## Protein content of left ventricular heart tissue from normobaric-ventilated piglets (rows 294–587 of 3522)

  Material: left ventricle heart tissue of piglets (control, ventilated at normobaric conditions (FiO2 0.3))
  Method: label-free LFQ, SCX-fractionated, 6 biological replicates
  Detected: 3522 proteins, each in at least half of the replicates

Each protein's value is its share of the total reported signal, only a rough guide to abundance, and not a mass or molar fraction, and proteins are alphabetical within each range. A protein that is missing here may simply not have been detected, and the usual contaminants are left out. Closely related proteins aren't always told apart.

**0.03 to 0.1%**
  A0A286ZIE2 Ig-like domain-containing protein
  A0A287AAP0 Fumarylacetoacetase-like C-terminal domain-containing protein
  A0A287AQ12 deleted
  A0A287AQG3 deleted
  A0A287AWV5 deleted
  A0A287B6B2 Heat shock protein beta-2
  A0A5G2QPN0 MICOS complex subunit
  A0A5G2QUD2 deleted
  A1BG Alpha-1-B glycoprotein [A0A286ZUY9]
  A2M Alpha-2-macroglobulin [A0A5G2Q8I9]
  AAMDC Adipogenesis associated Mth938 domain containing [A0A286ZXA4]
  ABLIM1 Actin binding LIM protein 1 [A0A287BMM8]
  ACAD9 Complex I assembly factor ACAD9, mitochondrial [I3LUR5]
  ACADS Short-chain specific acyl-CoA dehydrogenase, mitochondrial [P79273]
  ACAT1 Acetyl-CoA acetyltransferase 1 [I3LP02]
  ACOT9 Acyl-CoA thioesterase 9 (Acyl-coenzyme A thioesterase 9, mitochondrial) [A0A480V3W7]
  ACTN1 Actinin alpha 1 [A0A5G2R6T7]
  ACY1 Aminoacylase-1 [P37111]
  ADPRHL1 Protein ADP-ribosylarginine hydrolase-like protein 1 [I3L9N1]
  AGL Glycogen debranching enzyme (EC 2.4.1.25) (EC 3.2.1.33) (Glycogen debrancher) [F1S557]
  AHSG Alpha-2-HS-glycoprotein [P29700]
  AIFM1 Apoptosis inducing factor mitochondria associated 1 [A0A5G2R2C9]
  ALDH4A1 Multifunctional fusion protein [I3LNB4]
  ALDH6A1 Aldehyde dehydrogenase 6 family member A1 (Methylmalonate-semialdehyde dehydrogenase acylating, mitochondrial isoform 1) [F1S3H1]
  ALDOC Fructose-bisphosphate aldolase (EC 4.1.2.13) [A0A287B8Z2]
  ANXA1 Annexin A1 [P19619]
  ANXA11 Annexin [F1S2E2]
  APOC3 Apolipoprotein C-III [P27917]
  ATOX1 Antioxidant protein 1 homolog (Yeast) [A0A287B262]
  B2M Beta-2-microglobulin [Q07717]
  BCAT2 branched-chain-amino-acid transaminase (EC 2.6.1.42) [F1RL81]
  BLVRB Biliverdin reductase B (Flavin reductase (NADPH)) [I3LQH7]
  BSG Basigin [A0A5G2QW86]
  BTBD9 BTB/POZ domain-containing protein 9 [I3LDM7]
  C3 Complement C3 [P01025]
  CANX Calnexin [F1S441]
  CAPNS1 Calpain small subunit 1 [P04574]
  CAST Calpastatin (Calpain inhibitor) [A0A286ZNA7]
  CAV1 Caveolin-1 [Q6RVA9]
  CAV3 Caveolin-3 [Q3ZDQ5]
  CAVIN1 Caveolae associated protein 1 [A0A286ZZ97]
  CAVIN2 Caveolae associated protein 2 [I3LDR9]
  CCT5 T-complex protein 1 subunit epsilon (CCT-epsilon) [I3LR32]
  CD36 Uncharacterized protein [A0A287AIJ7]
  CDH2 Cadherin 2 [F1SAM3]
  CKB Creatine kinase B-type [Q29594]
  CLIC4 Chloride intracellular channel protein [A0A287ADH9]
  CLTC Clathrin heavy chain [I3LGD4]
  COL6A1 Collagen type VI alpha 1 chain [A0A5G2Q7R0]
  COL6A2 Collagen type VI alpha 2 chain [I3LQ84]
  COMT Catechol O-methyltransferase [Q99028]
  COQ3 Ubiquinone biosynthesis O-methyltransferase, mitochondrial [I3LD55]
  COX7A2 Cytochrome c oxidase subunit 7A2 [F1RQI1]
  COX7C Cytochrome c oxidase subunit 7C, mitochondrial [Q1W0Y2]
  CPT1B Carnitine O-palmitoyltransferase 1, muscle isoform [Q8HY46]
  CPT2 Carnitine palmitoyltransferase 2 [F1S764]
  CRAT Carnitine O-acetyltransferase [A0A286ZRC3]
  CTNNA3 Catenin alpha 3 [A0A287AZQ1]
  CTSD Cathepsin D (EC 3.4.23.5) [A0A286ZX26]
  CUTA CutA divalent cation tolerance homolog [A0A287BCM2]
  CYB5R3 NADH-cytochrome b5 reductase 3 [P83686]
  DCN Decorin [Q9XSD9]
  DECR1 2,4-dienoyl-CoA reductase 1 [A0A5G2R5W7]
  DMD Dystrophin [Q5GN48]
  DPYSL2 Dihydropyrimidinase like 2 [F1RJT3]
  DPYSL3 Dihydropyrimidinase like 3 [F1RLZ7]
  DSP Desmoplakin [F1RW75]
  E7EI20 deleted
  ECH1 Enoyl-CoA hydratase 1 [A0A287AE42]
  EEF2 Eukaryotic translation elongation factor 2 [I3LII3]
  EPHX1 Epoxide hydrolase 1 [P79381]
  ESD S-formylglutathione hydrolase [Q9GJT2]
  F1RNI5 NADH dehydrogenase [ubiquinone] 1 alpha subcomplex subunit 3 (Complex I-B9) (NADH-ubiquinone oxidoreductase B9 subunit)
  F1SIV3 Acidic leucine-rich nuclear phosphoprotein 32 family member
  FAM162A Family with sequence similarity 162 member A [A0A5G2QDB6]
  FIS1 Mitochondrial fission 1 protein [A0A287ADK7]
  FTH1 Ferritin heavy chain [P19130]
  GC Vitamin D-binding protein (Gc-globulin) (Group-specific component) [I3LN42]
  GDI2 Rab GDP dissociation inhibitor [A0A5G2QSK4]
  GLRX Glutaredoxin-1 [P12309]
  GSTK1 Glutathione S-transferase kappa (EC 2.5.1.18) [F1SRV4]
  GSTP1 Glutathione S-transferase P [P80031]
  GYG1 Glycogenin 1 [A0A286ZUI9]
  GYS1 Glycogen [starch] synthase (EC 2.4.1.11) [F1RIP1]
  H1-6 Histone H1t [P06348]
  HIBADH 3-hydroxyisobutyrate dehydrogenase, mitochondrial (EC 1.1.1.31) [A0A5G2QR28]
  HK1 hexokinase (EC 2.7.1.1) [F1SUF2]
  HMGB1 High mobility group protein B1 [P12682]
  HNRNPA2B1 Heterogeneous nuclear ribonucleoproteins A2/B1 [A0A287AW32]
  HP Haptoglobin [Q8SPS7]
  HRG Histidine rich glycoprotein [F1SFI5]
  HSP90B1 Endoplasmin [Q29092]
  HSPA1B/HSPA1A Heat shock 70 kDa protein 1B [Q6S4N2]
  HSPA5 Endoplasmic reticulum chaperone BiP [P34935]
  HSPB3 Heat shock protein family B (small) member 3 [A0A287A271]
  ISOC2 Isochorismatase domain containing 2 [A0A5G2QW66]
  KPNB1 Importin subunit beta-1 (Importin subunit beta-1 isoform 1) (Karyopherin subunit beta 1) [F1RWJ5]
  KYAT3 Kynurenine aminotransferase 3 [A0A287BSQ5]
  LAMA2 Laminin subunit alpha 2 [A0A287AP44]
  LAP3 Cytosol aminopeptidase [P28839]
  LMNA Lamin A/C (Lamin isoform A) [A0A287AE06]
  LOC100156325 Serpin domain-containing protein [F1SCD1]
  LOC100739365 Protein NipSnap homolog 3A [A0A286ZWQ9]
  LONP1 Lon protease homolog, mitochondrial (EC 3.4.21.53) (Lon protease-like protein) (LONP) (Mitochondrial ATP-dependent protease Lon) (Serine protease 15) [A0A5G2R1I5]
  LPP LIM domain containing preferred translocation partner in lipoma [I3LUY1]
  MACROD1 Mono-ADP ribosylhydrolase 1 (O-acetyl-ADP-ribose deacetylase MACROD1 isoform X1) [A0A480XNH5]
  MACROH2A1 MacroH2A.1 histone [A0A480LAQ9]
  MAP4 Microtubule-associated protein [A0A286ZXD9]
  MIF Macrophage migration inhibitory factor [P80928]
  MPC2 Mitochondrial pyruvate carrier [F1RPU8]
  MT-ND5 NADH-ubiquinone oxidoreductase chain 5 [Q9TDR1]
  MTCH2 Mitochondrial carrier homolog 2 [A0A287AS79]
  MYL1 Myosin light chain 1 [A0A5G2QVS9]
  MYL12A Myosin light chain 12A (Myosin regulatory light chain 12A isoform 2) [F2Z5V6]
  MYL4 Myosin light chain 4 [F1RRT2]
  NAXE NAD(P)H-hydrate epimerase [Q0PIT9]
  NDUFB1 NADH dehydrogenase [ubiquinone] 1 beta subcomplex subunit 1 (Complex I-MNLL) (NADH-ubiquinone oxidoreductase MNLL subunit) [F1SD73]
  NDUFB5 NADH dehydrogenase [ubiquinone] 1 beta subcomplex subunit 5, mitochondrial (Complex I-SGDH) (NADH-ubiquinone oxidoreductase SGDH subunit) [F1SGC6]
  NDUFB7 NADH dehydrogenase [ubiquinone] 1 beta subcomplex subunit 7 (Complex I-B18) (NADH-ubiquinone oxidoreductase B18 subunit) [F1SCH1]
  NDUFS4 NADH dehydrogenase [ubiquinone] iron-sulfur protein 4, mitochondrial (Complex I-18 kDa) (NADH-ubiquinone oxidoreductase 18 kDa subunit) [I3LQ38]
  NDUFS5 NADH dehydrogenase [ubiquinone] iron-sulfur protein 5 (Complex I-15 kDa) (NADH-ubiquinone oxidoreductase 15 kDa subunit) [F1SV23]
  NDUFS7 NADH dehydrogenase [ubiquinone] iron-sulfur protein 7, mitochondrial (Complex I-20kD) (NADH-ubiquinone oxidoreductase 20 kDa subunit) [A0A287B9B0]
  NDUFS8 NADH dehydrogenase [ubiquinone] iron-sulfur protein 8, mitochondrial (Complex I-23kD) (NADH-ubiquinone oxidoreductase 23 kDa subunit) [A0A286ZUN9]
  NID1 Nidogen 1 [F1RGY5]
  NID2 Nidogen 2 [A0A287AKJ2]
  NIT2 Nitrilase family member 2 (Omega-amidase NIT2) [F1SKY2]
  NME3 Nucleoside diphosphate kinase (EC 2.7.4.6) [F1RG17]
  P4HB Protein disulfide-isomerase (EC 5.3.4.1) [A0A5G2QN66]
  PCMT1 Protein-L-isoaspartate(D-aspartate) O-methyltransferase [P80895]
  PDHX Dihydrolipoamide acetyltransferase component of pyruvate dehydrogenase complex (EC 2.3.1.-) [A0A5G2QSG9]
  PDIA6 Protein disulfide-isomerase A6 (EC 5.3.4.1) [A0A5G2RA90]
  PGP Phosphoglycolate phosphatase [A0A287BDT8]
  PHB1 Prohibitin [F2Z543]
  PKM [A0A287B7L9]
  PLEC Plectin [A0A287B0Y8]
  PPIF Peptidyl-prolyl cis-trans isomerase (PPIase) (EC 5.2.1.8) [A0A287AP21]
  PRDX1 Peroxiredoxin-1 (EC 1.11.1.24) [A0A286ZND5]
  PRKAR1A cAMP-dependent protein kinase type I-alpha regulatory subunit [P07802]
  PRKAR2A Protein kinase cAMP-dependent type II regulatory subunit alpha [A0A287AEK2]
  PSMA2 Proteasome 20S subunit alpha 2 [A0A5G2QZH5]
  PSMA4 Proteasome subunit alpha type [A0A5G2QL81]
  PTMS Parathymosin [A0A287B883]
  RAB1B Ras-related protein Rab-1B [Q06AU7]
  RAN GTP-binding nuclear protein Ran [F1RFQ7]
  REEP5 Receptor expression-enhancing protein [F1RLG5]
  RPL31 Large ribosomal subunit protein eL31 [P62901]
  RPL7 Ribosomal protein L7 [A0A287A8T0]
  RPLP1 Ribosomal protein lateral stalk subunit P1 [F1RTU6]
  RPS13 Small ribosomal subunit protein uS15 [P62279]
  RPS20 Small ribosomal subunit protein uS10 [A1XQU9]
  RPS5 40S ribosomal protein S5 (Ribosomal protein S5) [F2Z5E6]
  SAPCD2 Suppressor APC domain containing 2 [A0A287A7Z0]
  SERHL2 Serine hydrolase like 2 [A0A287AJ52]
  SERPINH1 Serpin H1 (Collagen-binding protein) [A0A286ZRU9]
  SFPQ Splicing factor proline and glutamine rich (Splicing factor, proline-and glutamine-rich isoform X1) [A0A287A4F2]
  SGTA Small glutamine rich tetratricopeptide repeat co-chaperone alpha [F1S8G6]
  SLC16A1 Monocarboxylate transporter 1 (Solute carrier family 16, member 1 (Monocarboxylic acid transporter 1) tv1) [A0A287AM51]
  SLC25A13 Solute carrier family 25 member 13 [A0A286ZKD4]
  SLMAP Sarcolemma associated protein [A0A287B0G1]
  SMPX Small muscular protein [Q0MUU2]
  SPR Sepiapterin reductase (EC 1.1.1.153) [A0A286ZKH3]
  SPTBN1 Spectrin beta chain [A0A287BDN2]
  ST13 ST13 Hsp70 interacting protein [A0A287B8B1]
  STIP1 Stress induced phosphoprotein 1 [I3LNG8]
  SUMO1 Small ubiquitin-related modifier 1 [A7WLH8]
  SUMO2 Small ubiquitin-related modifier 2 [P61958]
  TCAP Telethonin (Titin-cap) [A4GR69]
  TGM2 Transglutaminase 2 [A0A287AX62]
  TIMM8A Mitochondrial import inner membrane translocase subunit [F1S1L1]
  TINAGL1 Tubulointerstitial nephritis antigen like 1 (Tubulointerstitial nephritis antigen-like isoform 1) [A0A287ANT6]
  TMEM109 Transmembrane protein 109 [F1RIA7]
  TMEM65 Transmembrane protein 65 [A0A287BIG1]
  TST Sulfurtransferase [F1SKL2]
  TTR Transthyretin [P50390]
  TUBA8 Tubulin alpha chain [A0A287BMB7]
  UBA1 E1 ubiquitin-activating enzyme (EC 6.2.1.45) (Ubiquitin-activating enzyme E1) [A0A5K1U589]
  UBE2V1 Ubiquitin conjugating enzyme E2 V1 [A0A5G2QFJ7]
  UQCRQ Cytochrome b-c1 complex subunit 8 (Complex III subunit 8) (Complex III subunit VIII) [F1RI18]
  VCP Transitional endoplasmic reticulum ATPase [P03974]
  WDR1 WD repeat domain 1 (WD repeat-containing protein 1) (WD repeat-containing protein 1 isoform 1) [K9IVR7]
  YBX1 Y-box binding protein 1 [I3LFV4]
  YWHAB Tyrosine 3-monooxygenase/tryptophan 5-monooxygenase activation protein beta [A0A5G2QTR9]
  YWHAG 14-3-3 domain-containing protein [F2Z4Z1]
  YWHAH Tyrosine 3-monooxygenase/tryptophan 5-monooxygenase activation protein eta [F2Z4Y1]
  YWHAQ Tyrosine 3-monooxygenase/tryptophan 5-monooxygenase activation protein theta [A0A5G2QM17]

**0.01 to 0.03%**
  A0A287ANV7 deleted
  A0A287ATT2 Ig-like domain-containing protein
  A0A287AWE1 deleted
  A0A287AZ17 deleted
  A0A5G2QSH2 deleted
  ACAD10 Acyl-CoA dehydrogenase family member 10 [F1RL48]
  ACSS3 propionate--CoA ligase (EC 6.2.1.17) (Propionate--CoA ligase) [A0A287AQR2]
  ACYP2 Acylphosphatase-2 [P00819]
  ADH5 S-(hydroxymethyl)glutathione dehydrogenase (EC 1.1.1.284) [F1S0C1]
  ANKRD1 Ankyrin repeat domain-containing protein 1 [Q865U8]
  APOA2 Apolipoprotein A-II (Apolipoprotein A2) [A0A481BCM9]
  APOA4 Apolipoprotein A-IV [O46409]
  APOBEC2 Apolipoprotein B mRNA editing enzyme catalytic subunit 2 [A0A287B5C0]
  ARF1 ADP ribosylation factor 1 [F6Q3P3]
  ARL6IP5 PRA1 family protein 3 [Q56P28]
  ASPN Asporin [F1SUE4]
  BCAP31 B-cell receptor-associated protein (BCR-associated protein) [F1S2A8]
  CALU Calumenin [F1SMN1]
  CAPZA2 F-actin-capping protein subunit alpha-2 [Q29221]
  CAT Catalase (EC 1.11.1.6) [F1SGS9]
  CBR1 Carbonyl reductase [NADPH] 1 [Q28960]
  CLIC1 Chloride intracellular channel protein [A0A286ZVF0]
  CNDP2 Carnosine dipeptidase 2 (Cytosolic non-specific dipeptidase isoform X1) [F1SNL7]
  COL4A1 Collagen type IV alpha 1 chain [A0A5G2QEJ2]
  CTNNB1 Catenin beta 1 [F6QAP1]
  DIABLO Direct IAP-binding protein with low pI (Second mitochondria-derived activator of caspase) [A0A5G2QTQ6]
  DNAJB2 DnaJ heat shock protein family (Hsp40) member B2 [A0A286ZP17]
  EHD2 EH domain containing 2 [I3LD72]
  EHD4 EH domain containing 4 (EH domain-containing protein 4) [I3LDA5]
  EIF3J Eukaryotic translation initiation factor 3 subunit J (eIF3j) (Eukaryotic translation initiation factor 3 subunit 1) (eIF-3-alpha) (eIF3 p35) [A0A5G2QYW6]
  EIF4A1 ATP-dependent RNA helicase (EC 3.6.4.13) [A0A287A8V1]
  F1SQ01 deleted
  F1SSA6 Myosin motor domain-containing protein
  F2Z545 deleted
  FERMT2 FERM domain containing kindlin 2 (Fermitin family homolog 2 isoform X1) (Fermitin family member 2) [F1SFE3]
  FGA Fibrinogen alpha chain [P14460]
  FGG Fibrinogen gamma chain [A0A5G2QUU1]
  FKBP3 peptidylprolyl isomerase (EC 5.2.1.8) [I3LR51]
  FUS FUS RNA binding protein [K7GSY7]
  GLUD1 Glutamate dehydrogenase 1, mitochondrial [P42174]
  GNAI2 G protein subunit alpha i2 (GBI2) [Q06AS6]
  GPX1 Glutathione peroxidase 1 [Q8MJ14]
  GRHPR Glyoxylate and hydroxypyruvate reductase [F1ST73]
  GSTO1 Glutathione S-transferase omega-1 [Q9N1F5]
  HDGF Heparin binding growth factor [F1RHJ2]
  HMGB2 High mobility group protein B2 [P17741]
  HNRNPA3 RRM domain-containing protein [F2Z5B4]
  HNRNPK Heterogeneous nuclear ribonucleoprotein K [I3LQS0]
  HRC Histidine rich calcium binding protein [A0A5G2QRX8]
  ILK Integrin-linked protein kinase (59 kDa serine/threonine-protein kinase) (Beta-integrin-linked kinase) (ILK-1) (ILK-2) (p59ILK) [A0A287A8C3]
  LAMA4 Laminin subunit alpha 4 [F1RZM4]
  LAMC1 Laminin subunit gamma 1 [F1S663]
  MATR3 Matrin 3 [A0A286ZLA4]
  ME3 Malic enzyme [F1STS4]
  MLIP Muscular LMNA interacting protein [A0A287B8B2]
  MPC1 Mitochondrial pyruvate carrier [A0A5G2REF7]
  MSN Moesin [P26042]
  MT-ND1 NADH-ubiquinone oxidoreductase chain 1 [O79874]
  MTPN Myotrophin [K9IVW4]
  MYOT Myotilin [A0A287AJY7]
  NDUFA11 NADH dehydrogenase [ubiquinone] 1 alpha subcomplex subunit 11 (Complex I-B14.7) (NADH-ubiquinone oxidoreductase subunit B14.7) [I3LGM4]
  NIBAN2 Niban apoptosis regulator 2 [A0A287BEJ3]
  NSFL1C NSFL1 cofactor p47 (p97 cofactor p47) [F1S880]
  NT5C1A 5'-nucleotidase, cytosolic IA [A0A5G2R6Y4]
  OGN Osteoglycin (Osteoglycin/mimecan) [A0A0H5ANC0]
  P15982 SLA class II histocompatibility antigen, DQ haplotype C beta chain
  PARP1 Poly [ADP-ribose] polymerase [I3LDH3]
  PCCA Propionyl-CoA carboxylase alpha chain, mitochondrial [P0DTA4]
  PCCB Propionyl-CoA carboxylase beta chain, mitochondrial [P79384]
  PGAM5 PGAM family member 5, mitochondrial serine/threonine protein phosphatase [A0A286ZVG1]
  PGM5 Phosphoglucomutase 5 (Phosphoglucomutase-like protein 5) [F1SJE6]
  PGRMC1 Membrane-associated progesterone receptor component 1 [Q95250]
  PKP2 Plakophilin 2 [A0A5G2R2I1]
  PLIN4 Perilipin 4 [A0A287AV63]
  PPA2 inorganic diphosphatase (EC 3.6.1.1) [I3LFE8]
  PRKACA cAMP-dependent protein kinase (EC 2.7.11.11) [F1SD45]
  PRKCSH Glucosidase 2 subunit beta [F1S596]
  PSMA1 Proteasome subunit alpha type [A0A5G2QI19]
  PSMD2 26S proteasome non-ATPase regulatory subunit 2 [A0A286ZLH1]
  PSME2 Proteasome activator complex subunit 2 [Q863Z0]
  QDPR Dihydropteridine reductase [Q8MJ30]
  RNH1 Ribonuclease inhibitor [P10775]
  RPL21 Large ribosomal subunit protein eL21 [P49666]
  RPL29 Large ribosomal subunit protein eL29 [Q95281]
  RPLP2 Large ribosomal subunit protein P2 [Q29315]
  RPS15 Small ribosomal subunit protein uS19 [P62844]
  RPS19 Small ribosomal subunit protein eS19 [Q29308]
  RPS25 40S ribosomal protein S25 [F2Z5G8]
  SAMM50 SAMM50 sorting and assembly machinery component [A0A5G2R4T0]
  SAR1A Small COPII coat GTPase SAR1A [Q52NJ3]
  SAR1B Small COPII coat GTPase SAR1B [Q5PYH3]
  SDHAF2 Succinate dehydrogenase assembly factor 2, mitochondrial (SDH assembly factor 2) (SDHAF2) [A0A287B6S6]
  SEC61A2 SEC61 translocon subunit alpha 2 [A0A287B8U8]
  SERPINA1 Alpha-1-antitrypsin [P50447]
  SERPINC1 Antithrombin-III (Serpin C1) [A0A5G2QUE0]
  SERPIND1 Heparin cofactor 2 (Serpin family D member 1) [F1RKY2]
  SH3BGR SH3 domain binding glutamate rich protein [A0A286ZM34]
  SMYD1 SET and MYND domain containing 1 [A0A287B1U8]
  SNX3 Sorting nexin-3 [A0A5G2R8V6]
  SRI Sorcin (Sorcin isoform A) [F1S340]
  TAGLN Transgelin [A0A286ZT82]
  TAGLN2 Transgelin [F1RJ93]
  TIMM44 Translocase of inner mitochondrial membrane 44 [A0A287AM05]
  TIPRL TIP41-like protein [A0A286ZT96]
  TMOD1 Tropomodulin-1 [A0A287BCZ0]
  TPM4 Tropomyosin alpha-4 chain [P67937]
  USO1 USO1 vesicle transport factor [A0A5G2R5V7]
  VAPA VAMP associated protein A [A0A287AC42]
  VAPB VAMP associated protein B and C [A0A287B186]